Small molecules in a Cajun spice seasoning

A Cajun seasoning, a spice blend that typically contains peppers, garlic, onion and dried herbs, was extracted with ethanol and profiled by reversed-phase liquid chromatography with tandem mass spectrometry in positive ion mode. Compounds were identified by matching fragment spectra to reference libraries.

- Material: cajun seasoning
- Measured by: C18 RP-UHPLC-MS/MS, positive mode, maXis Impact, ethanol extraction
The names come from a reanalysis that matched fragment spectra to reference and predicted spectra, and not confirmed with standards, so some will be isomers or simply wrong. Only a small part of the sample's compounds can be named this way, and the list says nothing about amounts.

- Eupatorin
- Feruloyltyramine
- N-Feruloyl-3-methoxytyramine
- Nevadensin
- Piperanine
- Pipernonaline
- Piperolein B
- Piperylin
- Tryptophan

Piperanine, pipernonaline, piperolein B and piperylin are piperine-type amides characteristic of black pepper. Eupatorin and nevadensin are methoxylated flavones of the kind found in culinary herbs of the mint family, such as oregano, thyme and basil.